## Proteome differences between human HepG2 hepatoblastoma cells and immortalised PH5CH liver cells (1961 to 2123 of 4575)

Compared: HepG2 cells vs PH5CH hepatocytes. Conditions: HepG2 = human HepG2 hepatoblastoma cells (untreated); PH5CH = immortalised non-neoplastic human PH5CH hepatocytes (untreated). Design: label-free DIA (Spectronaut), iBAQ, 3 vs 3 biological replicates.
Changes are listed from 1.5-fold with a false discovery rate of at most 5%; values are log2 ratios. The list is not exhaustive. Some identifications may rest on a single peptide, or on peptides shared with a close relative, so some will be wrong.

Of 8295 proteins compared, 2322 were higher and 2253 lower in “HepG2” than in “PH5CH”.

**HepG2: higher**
{"gene": "CGNL1", "name": "Cingulin-like protein 1", "log2_fold_change": "+1.7", "replicates_agreeing": "3/3"}
{"gene": "BOLA3", "name": "BolA-like protein 3", "log2_fold_change": "+1.7", "replicates_agreeing": "3/3"}
{"gene": "ASAP3", "name": "Arf-GAP with SH3 domain, ANK repeat and PH domain-containing protein 3", "log2_fold_change": "+1.7", "replicates_agreeing": "3/3"}
{"gene": "ITGAE", "name": "Integrin alpha-E", "log2_fold_change": "+1.7", "replicates_agreeing": "3/3"}
{"gene": "TMPPE", "name": "Transmembrane protein with metallophosphoesterase domain", "log2_fold_change": "+1.7", "replicates_agreeing": "3/3"}
{"gene": "ERCC5", "name": "DNA excision repair protein ERCC-5", "log2_fold_change": "+1.7", "replicates_agreeing": "3/3"}
{"gene": "PFKFB4", "name": "6-phosphofructo-2-kinase/fructose-2,6-bisphosphatase 4", "log2_fold_change": "+1.7", "replicates_agreeing": "3/3"}
{"gene": "RBM47", "name": "RNA-binding protein 47", "log2_fold_change": "+1.7", "replicates_agreeing": "3/3"}
{"gene": "SLC39A11", "name": "Zinc transporter ZIP11", "log2_fold_change": "+1.7", "replicates_agreeing": "3/3"}
{"gene": "NID1", "name": "Nidogen-1", "log2_fold_change": "+1.6", "replicates_agreeing": "3/3"}
{"gene": "POR", "name": "NADPH--cytochrome P450 reductase", "log2_fold_change": "+1.6", "replicates_agreeing": "3/3"}
{"gene": "RAVER2", "name": "Ribonucleoprotein PTB-binding 2", "log2_fold_change": "+1.6", "replicates_agreeing": "3/3"}
{"gene": "FBXO22", "name": "F-box only protein 22", "log2_fold_change": "+1.6", "replicates_agreeing": "3/3"}
{"gene": "PI4K2B", "name": "Phosphatidylinositol 4-kinase type 2-beta", "log2_fold_change": "+1.6", "replicates_agreeing": "3/3"}
{"gene": "AMBRA1", "name": "Activating molecule in BECN1-regulated autophagy protein 1", "log2_fold_change": "+1.6", "replicates_agreeing": "3/3"}
{"gene": "CRYZ", "name": "Quinone oxidoreductase", "log2_fold_change": "+1.6", "replicates_agreeing": "3/3"}
{"gene": "NARS2", "name": "Asparaginyl-tRNA synthetase", "log2_fold_change": "+1.6", "replicates_agreeing": "3/3"}
{"gene": "FERRY3", "name": "Ferry endosomal RAB5 effector complex subunit 3", "log2_fold_change": "+1.6", "replicates_agreeing": "3/3"}
{"gene": "NDUFB6", "name": "NADH dehydrogenase [ubiquinone] 1 beta subcomplex subunit 6", "log2_fold_change": "+1.6", "replicates_agreeing": "3/3"}
{"gene": "FAM162A", "name": "Protein FAM162A", "log2_fold_change": "+1.6", "replicates_agreeing": "3/3"}
{"gene": "TFB1M", "name": "Dimethyladenosine transferase 1, mitochondrial", "log2_fold_change": "+1.6", "replicates_agreeing": "3/3"}
{"gene": "LAMA1", "name": "Laminin subunit alpha-1", "log2_fold_change": "+1.6", "replicates_agreeing": "2/2"}
{"gene": "ASNS", "name": "Asparagine synthetase [glutamine-hydrolyzing]", "log2_fold_change": "+1.6", "replicates_agreeing": "3/3"}
{"gene": "UGGT1", "name": "UDP-glucose:glycoprotein glucosyltransferase 1", "log2_fold_change": "+1.6", "replicates_agreeing": "3/3"}
{"gene": "C4BPA", "name": "C4b-binding protein alpha chain", "log2_fold_change": "+1.6", "replicates_agreeing": "3/3"}
{"gene": "NTPCR", "name": "Cancer-related nucleoside-triphosphatase", "log2_fold_change": "+1.6", "replicates_agreeing": "3/3"}
{"gene": "ACYP2", "name": "Acylphosphatase-2", "log2_fold_change": "+1.6", "replicates_agreeing": "3/3"}
{"gene": "ACADM", "name": "Medium-chain specific acyl-CoA dehydrogenase, mitochondrial", "log2_fold_change": "+1.6", "replicates_agreeing": "3/3"}
{"gene": "SDC4", "name": "Syndecan-4", "log2_fold_change": "+1.6", "replicates_agreeing": "3/3"}
{"gene": "MRPS18C", "name": "Small ribosomal subunit protein bS18m", "log2_fold_change": "+1.6", "replicates_agreeing": "3/3"}
{"gene": "ELP1", "name": "Elongator complex protein 1", "log2_fold_change": "+1.6", "replicates_agreeing": "3/3"}
{"gene": "MPHOSPH10", "name": "U3 small nucleolar ribonucleoprotein protein MPP10", "log2_fold_change": "+1.6", "replicates_agreeing": "3/3"}
{"gene": "PEX13", "name": "Peroxisomal membrane protein PEX13", "log2_fold_change": "+1.6", "replicates_agreeing": "3/3"}
{"gene": "POLRMT", "name": "DNA-directed RNA polymerase, mitochondrial", "log2_fold_change": "+1.6", "replicates_agreeing": "3/3"}
{"gene": "MANEA", "name": "Glycoprotein endo-alpha-1,2-mannosidase", "log2_fold_change": "+1.6", "replicates_agreeing": "3/3"}
{"gene": "NKIRAS2", "name": "NF-kappa-B inhibitor-interacting Ras-like protein 2", "log2_fold_change": "+1.6", "replicates_agreeing": "3/3"}
{"gene": "TMEM263", "name": "Transmembrane protein 263", "log2_fold_change": "+1.6", "replicates_agreeing": "3/3"}
{"gene": "FLRT3", "name": "Leucine-rich repeat transmembrane protein FLRT3", "log2_fold_change": "+1.6", "replicates_agreeing": "3/3"}
{"gene": "SCLY", "name": "Selenocysteine lyase", "log2_fold_change": "+1.6", "replicates_agreeing": "3/3"}
{"gene": "HSPA5", "name": "Endoplasmic reticulum chaperone BiP", "log2_fold_change": "+1.6", "replicates_agreeing": "3/3"}
{"gene": "ISYNA1", "name": "Inositol-3-phosphate synthase 1", "log2_fold_change": "+1.6", "replicates_agreeing": "3/3"}
{"gene": "OSTC", "name": "Oligosaccharyltransferase complex subunit OSTC", "log2_fold_change": "+1.6", "replicates_agreeing": "3/3"}
{"gene": "ADH5", "name": "Alcohol dehydrogenase class-3", "log2_fold_change": "+1.6", "replicates_agreeing": "3/3"}
{"gene": "PGM1", "name": "Phosphoglucomutase-1", "log2_fold_change": "+1.6", "replicates_agreeing": "3/3"}
{"gene": "UFL1", "name": "E3 UFM1-protein ligase 1", "log2_fold_change": "+1.6", "replicates_agreeing": "3/3"}
{"gene": "CORO2A", "name": "Coronin-2A", "log2_fold_change": "+1.6", "replicates_agreeing": "3/3"}
{"gene": "DLAT", "name": "Dihydrolipoyllysine-residue acetyltransferase component of pyruvate dehydrogenase complex, mitochondrial", "log2_fold_change": "+1.6", "replicates_agreeing": "3/3"}
{"gene": "ALDH7A1", "name": "Alpha-aminoadipic semialdehyde dehydrogenase", "log2_fold_change": "+1.6", "replicates_agreeing": "3/3"}
{"gene": "PREP", "name": "Prolyl endopeptidase", "log2_fold_change": "+1.6", "replicates_agreeing": "3/3"}
{"gene": "IDH2", "name": "Isocitrate dehydrogenase [NADP], mitochondrial", "log2_fold_change": "+1.6", "replicates_agreeing": "3/3"}
{"gene": "HTRA3", "name": "Serine protease HTRA3", "log2_fold_change": "+1.6", "replicates_agreeing": "3/3"}
{"gene": "PTRH2", "name": "Peptidyl-tRNA hydrolase 2, mitochondrial", "log2_fold_change": "+1.6", "replicates_agreeing": "3/3"}
{"gene": "AIFM2", "name": "Ferroptosis suppressor protein 1", "log2_fold_change": "+1.6", "replicates_agreeing": "3/3"}
{"gene": "ETHE1", "name": "Persulfide dioxygenase ETHE1, mitochondrial", "log2_fold_change": "+1.6", "replicates_agreeing": "3/3"}
{"gene": "EPPK1", "name": "Epiplakin", "log2_fold_change": "+1.6", "replicates_agreeing": "3/3"}
{"gene": "MCCC2", "name": "Methylcrotonoyl-CoA carboxylase beta chain, mitochondrial", "log2_fold_change": "+1.6", "replicates_agreeing": "3/3"}
{"gene": "SEMA7A", "name": "Semaphorin-7A", "log2_fold_change": "+1.6", "replicates_agreeing": "3/3"}
{"gene": "SCAP", "name": "Sterol regulatory element-binding protein cleavage-activating protein", "log2_fold_change": "+1.6", "replicates_agreeing": "3/3"}
{"gene": "GCHFR", "name": "GTP cyclohydrolase 1 feedback regulatory protein", "log2_fold_change": "+1.6", "replicates_agreeing": "3/3"}
{"gene": "N4BP2", "name": "NEDD4-binding protein 2", "log2_fold_change": "+1.6", "replicates_agreeing": "3/3"}
{"gene": "FNDC3A", "name": "Fibronectin type-III domain-containing protein 3A", "log2_fold_change": "+1.6", "replicates_agreeing": "3/3"}
{"gene": "ATP11B", "name": "Phospholipid-transporting ATPase IF", "log2_fold_change": "+1.6", "replicates_agreeing": "3/3"}
{"gene": "ERO1A", "name": "ERO1-like protein alpha", "log2_fold_change": "+1.6", "replicates_agreeing": "3/3"}
{"gene": "POLR3E", "name": "DNA-directed RNA polymerase III subunit RPC5", "log2_fold_change": "+1.6", "replicates_agreeing": "3/3"}
{"gene": "UGT1A7", "name": "UDP-glucuronosyltransferase 1A7", "log2_fold_change": "+1.6", "replicates_agreeing": "2/2"}
{"gene": "EOGT", "name": "EGF domain-specific O-linked N-acetylglucosamine transferase", "log2_fold_change": "+1.6", "replicates_agreeing": "3/3"}
{"gene": "UBE2F", "name": "NEDD8-conjugating enzyme UBE2F", "log2_fold_change": "+1.6", "replicates_agreeing": "3/3"}
{"gene": "RHBDF2", "name": "Inactive rhomboid protein 2", "log2_fold_change": "+1.6", "replicates_agreeing": "3/3"}
{"gene": "APEH", "name": "Acylamino-acid-releasing enzyme", "log2_fold_change": "+1.6", "replicates_agreeing": "3/3"}
{"gene": "SGK3", "name": "Serine/threonine-protein kinase Sgk3", "log2_fold_change": "+1.6", "replicates_agreeing": "3/3"}
{"gene": "UAP1L1", "name": "UDP-N-acetylhexosamine pyrophosphorylase-like protein 1", "log2_fold_change": "+1.6", "replicates_agreeing": "3/3"}
{"gene": "CHCHD6", "name": "MICOS complex subunit MIC25", "log2_fold_change": "+1.6", "replicates_agreeing": "3/3"}
{"gene": "TXNDC5", "name": "Thioredoxin domain-containing protein 5", "log2_fold_change": "+1.6", "replicates_agreeing": "3/3"}
{"gene": "ALKBH7", "name": "Alpha-ketoglutarate-dependent dioxygenase alkB homolog 7, mitochondrial", "log2_fold_change": "+1.5", "replicates_agreeing": "3/3"}
{"gene": "SLC37A4", "name": "Glucose-6-phosphate exchanger SLC37A4", "log2_fold_change": "+1.5", "replicates_agreeing": "3/3"}
{"gene": "DFFB", "name": "DNA fragmentation factor subunit beta", "log2_fold_change": "+1.5", "replicates_agreeing": "3/3"}
{"gene": "MRPL34", "name": "Large ribosomal subunit protein bL34m", "log2_fold_change": "+1.5", "replicates_agreeing": "3/3"}
{"gene": "GPCPD1", "name": "Glycerophosphocholine phosphodiesterase GPCPD1", "log2_fold_change": "+1.5", "replicates_agreeing": "3/3"}
{"gene": "EEF2K", "name": "Eukaryotic elongation factor 2 kinase", "log2_fold_change": "+1.5", "replicates_agreeing": "3/3"}
{"gene": "NHERF1", "name": "Na(+)/H(+) exchange regulatory cofactor NHE-RF1", "log2_fold_change": "+1.5", "replicates_agreeing": "3/3"}
{"gene": "NBAS", "name": "NBAS subunit of NRZ tethering complex", "log2_fold_change": "+1.5", "replicates_agreeing": "3/3"}
{"gene": "PNPLA4", "name": "Patatin-like phospholipase domain-containing protein 4", "log2_fold_change": "+1.5", "replicates_agreeing": "3/3"}

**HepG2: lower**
{"gene": "INTS8", "protein": "Integrator complex subunit 8", "log2_fold_change": -1.6, "replicates_agreeing": "3/3"}
{"gene": "CDC42EP1", "protein": "Cdc42 effector protein 1", "log2_fold_change": -1.6, "replicates_agreeing": "3/3"}
{"gene": "SENP1", "protein": "Sentrin-specific protease 1", "log2_fold_change": -1.6, "replicates_agreeing": "3/3"}
{"gene": "AMOTL2", "protein": "Angiomotin-like protein 2", "log2_fold_change": -1.6, "replicates_agreeing": "3/3"}
{"gene": "GBA1", "protein": "Lysosomal acid glucosylceramidase", "log2_fold_change": -1.6, "replicates_agreeing": "3/3"}
{"gene": "WDR44", "protein": "WD repeat-containing protein 44", "log2_fold_change": -1.6, "replicates_agreeing": "3/3"}
{"gene": "C9orf50", "protein": "Uncharacterized protein C9orf50", "log2_fold_change": -1.6, "replicates_agreeing": "3/3"}
{"gene": "CKS2", "protein": "Cyclin-dependent kinases regulatory subunit 2", "log2_fold_change": -1.6, "replicates_agreeing": "3/3"}
{"gene": "HEG1", "protein": "Protein HEG homolog 1", "log2_fold_change": -1.6, "replicates_agreeing": "3/3"}
{"gene": "ZNF148", "protein": "Zinc finger protein 148", "log2_fold_change": -1.6, "replicates_agreeing": "3/3"}
{"gene": "HMMR", "protein": "Hyaluronan mediated motility receptor", "log2_fold_change": -1.6, "replicates_agreeing": "3/3"}
{"gene": "KSR1", "protein": "Kinase suppressor of Ras 1", "log2_fold_change": -1.6, "replicates_agreeing": "3/3"}
{"gene": "NDST1", "protein": "Bifunctional heparan sulfate N-deacetylase/N-sulfotransferase 1", "log2_fold_change": -1.6, "replicates_agreeing": "3/3"}
{"gene": "SP100", "protein": "Nuclear autoantigen Sp-100", "log2_fold_change": -1.6, "replicates_agreeing": "3/3"}
{"gene": "KIAA0930", "protein": "Uncharacterized protein KIAA0930", "log2_fold_change": -1.6, "replicates_agreeing": "3/3"}
{"gene": "WIPI2", "protein": "WD repeat domain phosphoinositide-interacting protein 2", "log2_fold_change": -1.6, "replicates_agreeing": "3/3"}
{"gene": "PTBP2", "protein": "Polypyrimidine tract-binding protein 2", "log2_fold_change": -1.6, "replicates_agreeing": "3/3"}
{"gene": "SELENOH", "protein": "Selenoprotein H", "log2_fold_change": -1.6, "replicates_agreeing": "3/3"}
{"gene": "MSRB3", "protein": "Methionine-R-sulfoxide reductase B3", "log2_fold_change": -1.6, "replicates_agreeing": "3/3"}
{"gene": "GLA", "protein": "Alpha-galactosidase A", "log2_fold_change": -1.6, "replicates_agreeing": "3/3"}
{"gene": "ZNHIT2", "protein": "Zinc finger HIT domain-containing protein 2", "log2_fold_change": -1.6, "replicates_agreeing": "3/3"}
{"gene": "SERPINE1", "protein": "Plasminogen activator inhibitor 1", "log2_fold_change": -1.6, "replicates_agreeing": "3/3"}
{"gene": "SLAIN2", "protein": "SLAIN motif-containing protein 2", "log2_fold_change": -1.6, "replicates_agreeing": "3/3"}
{"gene": "KIF20B", "protein": "Kinesin-like protein KIF20B", "log2_fold_change": -1.6, "replicates_agreeing": "3/3"}
{"gene": "POGK", "protein": "Pogo transposable element with KRAB domain", "log2_fold_change": -1.6, "replicates_agreeing": "2/2"}
{"gene": "DNAJB2", "protein": "DnaJ homolog subfamily B member 2", "log2_fold_change": -1.6, "replicates_agreeing": "3/3"}
{"gene": "CDC6", "protein": "Cell division control protein 6 homolog", "log2_fold_change": -1.6, "replicates_agreeing": "3/3"}
{"gene": "HMGN1", "protein": "Non-histone chromosomal protein HMG-14", "log2_fold_change": -1.6, "replicates_agreeing": "3/3"}
{"gene": "NHS", "protein": "Actin remodeling regulator NHS", "log2_fold_change": -1.6, "replicates_agreeing": "3/3"}
{"gene": "AIRIM", "protein": "AFG2-interacting ribosome maturation factor", "log2_fold_change": -1.6, "replicates_agreeing": "3/3"}
{"gene": "TSR2", "protein": "Pre-rRNA-processing protein TSR2 homolog", "log2_fold_change": -1.6, "replicates_agreeing": "3/3"}
{"gene": "UCK1", "protein": "Uridine-cytidine kinase 1", "log2_fold_change": -1.6, "replicates_agreeing": "2/2"}
{"gene": "BUB1", "protein": "Mitotic checkpoint serine/threonine-protein kinase BUB1", "log2_fold_change": -1.6, "replicates_agreeing": "3/3"}
{"gene": "LRP2", "protein": "Low-density lipoprotein receptor-related protein 2", "log2_fold_change": -1.6, "replicates_agreeing": "3/3"}
{"gene": "RAB31", "protein": "Ras-related protein Rab-31", "log2_fold_change": -1.6, "replicates_agreeing": "2/2"}
{"gene": "NHERF2", "protein": "Na(+)/H(+) exchange regulatory cofactor NHE-RF2", "log2_fold_change": -1.6, "replicates_agreeing": "3/3"}
{"gene": "NCDN", "protein": "Neurochondrin", "log2_fold_change": -1.6, "replicates_agreeing": "3/3"}
{"gene": "NUDCD3", "protein": "NudC domain-containing protein 3", "log2_fold_change": -1.6, "replicates_agreeing": "3/3"}
{"gene": "MED15", "protein": "Mediator of RNA polymerase II transcription subunit 15", "log2_fold_change": -1.6, "replicates_agreeing": "3/3"}
{"gene": "PML", "protein": "Protein PML", "log2_fold_change": -1.6, "replicates_agreeing": "3/3"}
{"gene": "ZNF644", "protein": "Zinc finger protein 644", "log2_fold_change": -1.6, "replicates_agreeing": "3/3"}
{"gene": "DGKE", "protein": "Diacylglycerol kinase epsilon", "log2_fold_change": -1.6, "replicates_agreeing": "3/3"}
{"gene": "SWAP70", "protein": "Switch-associated protein 70", "log2_fold_change": -1.6, "replicates_agreeing": "3/3"}
{"gene": "MVB12A", "protein": "Multivesicular body subunit 12A", "log2_fold_change": -1.6, "replicates_agreeing": "3/3"}
{"gene": "TFE3", "protein": "Transcription factor E3", "log2_fold_change": -1.6, "replicates_agreeing": "3/3"}
{"gene": "FAM120C", "protein": "Constitutive coactivator of PPAR-gamma-like protein 2", "log2_fold_change": -1.6, "replicates_agreeing": "3/3"}
{"gene": "LIG1", "protein": "DNA ligase 1", "log2_fold_change": -1.6, "replicates_agreeing": "3/3"}
{"gene": "EPHA2", "protein": "Ephrin type-A receptor 2", "log2_fold_change": -1.6, "replicates_agreeing": "3/3"}
{"gene": "CCDC14", "protein": "Coiled-coil domain-containing protein 14", "log2_fold_change": -1.6, "replicates_agreeing": "3/3"}
{"gene": "URM1", "protein": "Ubiquitin-related modifier 1", "log2_fold_change": -1.6, "replicates_agreeing": "3/3"}
{"gene": "BORCS7", "protein": "BLOC-1-related complex subunit 7", "log2_fold_change": -1.5, "replicates_agreeing": "3/3"}
{"gene": "NFKBIE", "protein": "NF-kappa-B inhibitor epsilon", "log2_fold_change": -1.5, "replicates_agreeing": "3/3"}
{"gene": "KLC2", "protein": "Kinesin light chain 2", "log2_fold_change": -1.5, "replicates_agreeing": "3/3"}
{"gene": "PHLDB1", "protein": "Pleckstrin homology-like domain family B member 1", "log2_fold_change": -1.5, "replicates_agreeing": "3/3"}
{"gene": "SPHK2", "protein": "Sphingosine kinase 2", "log2_fold_change": -1.5, "replicates_agreeing": "3/3"}
{"gene": "HAUS8", "protein": "HAUS augmin-like complex subunit 8", "log2_fold_change": -1.5, "replicates_agreeing": "3/3"}
{"gene": "RSBN1L", "protein": "Lysine-specific demethylase RSBN1L", "log2_fold_change": -1.5, "replicates_agreeing": "3/3"}
{"gene": "BICD2", "protein": "Protein bicaudal D homolog 2", "log2_fold_change": -1.5, "replicates_agreeing": "3/3"}
{"gene": "UBQLN1", "protein": "Ubiquilin-1", "log2_fold_change": -1.5, "replicates_agreeing": "3/3"}
{"gene": "CCP110", "protein": "Centriolar coiled-coil protein of 110 kDa", "log2_fold_change": -1.5, "replicates_agreeing": "3/3"}
{"gene": "TSPAN31", "protein": "Tetraspanin-31", "log2_fold_change": -1.5, "replicates_agreeing": "3/3"}
{"gene": "RRM1", "protein": "Ribonucleoside-diphosphate reductase large subunit", "log2_fold_change": -1.5, "replicates_agreeing": "3/3"}
{"gene": "EHBP1L1", "protein": "EH domain-binding protein 1-like protein 1", "log2_fold_change": -1.5, "replicates_agreeing": "3/3"}
{"gene": "FBXW11", "protein": "F-box/WD repeat-containing protein 11", "log2_fold_change": -1.5, "replicates_agreeing": "3/3"}
{"gene": "RTN3", "protein": "Reticulon-3", "log2_fold_change": -1.5, "replicates_agreeing": "3/3"}
{"gene": "RB1CC1", "protein": "RB1-inducible coiled-coil protein 1", "log2_fold_change": -1.5, "replicates_agreeing": "3/3"}
{"gene": "PROSER2", "protein": "Proline and serine-rich protein 2", "log2_fold_change": -1.5, "replicates_agreeing": "3/3"}
{"gene": "MAFF", "protein": "Transcription factor MafF", "log2_fold_change": -1.5, "replicates_agreeing": "3/3"}
{"gene": "ALKBH3", "protein": "Alpha-ketoglutarate-dependent dioxygenase alkB homolog 3", "log2_fold_change": -1.5, "replicates_agreeing": "3/3"}
{"gene": "PRKRIP1", "protein": "PRKR-interacting protein 1", "log2_fold_change": -1.5, "replicates_agreeing": "3/3"}
{"gene": "CNOT4", "protein": "CCR4-NOT transcription complex subunit 4", "log2_fold_change": -1.5, "replicates_agreeing": "3/3"}
{"gene": "HSBP1", "protein": "Heat shock factor-binding protein 1", "log2_fold_change": -1.5, "replicates_agreeing": "3/3"}
{"gene": "POLR2I", "protein": "DNA-directed RNA polymerase II subunit RPB9", "log2_fold_change": -1.5, "replicates_agreeing": "3/3"}
{"gene": "KIFC1", "protein": "Kinesin-like protein KIFC1", "log2_fold_change": -1.5, "replicates_agreeing": "3/3"}
{"gene": "CKS1B", "protein": "Cyclin-dependent kinases regulatory subunit 1", "log2_fold_change": -1.5, "replicates_agreeing": "3/3"}
{"gene": "UBE2H", "protein": "Ubiquitin-conjugating enzyme E2 H", "log2_fold_change": -1.5, "replicates_agreeing": "3/3"}
{"gene": "POP1", "protein": "Ribonucleases P/MRP protein subunit POP1", "log2_fold_change": -1.5, "replicates_agreeing": "3/3"}
{"gene": "RAD51AP1", "protein": "RAD51-associated protein 1", "log2_fold_change": -1.5, "replicates_agreeing": "3/3"}
{"gene": "CDC45", "protein": "Cell division control protein 45 homolog", "log2_fold_change": -1.5, "replicates_agreeing": "3/3"}
{"gene": "SSBP2", "protein": "Single-stranded DNA-binding protein 2", "log2_fold_change": -1.5, "replicates_agreeing": "3/3"}
{"gene": "MYSM1", "protein": "Deubiquitinase MYSM1", "log2_fold_change": -1.5, "replicates_agreeing": "3/3"}